## Bos taurus ATP binding cassette subfamily D member 3 (ABCD3) [A0A3Q1LG95]

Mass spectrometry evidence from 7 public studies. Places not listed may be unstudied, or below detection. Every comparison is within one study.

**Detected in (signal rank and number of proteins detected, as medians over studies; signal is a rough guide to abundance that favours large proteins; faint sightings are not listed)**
  kidney	rank 330 of 5200 (1 study)
  myoblasts	rank 1000 of 4800 (1 study)
  granulosa cells	rank 1200 of 4100 (1 study)
  MDBK cells	rank 1400 of 3100 (1 study)
  MDBK cells (Bos taurus with Caprine alphaherpesvirus 1)	rank 1400 of 3100 (1 study)
  blastocyst	rank 1300 of 2200 (2 studies, 1100 to 1400)
  rumen epithelium	rank 2000 of 3000 (1 study)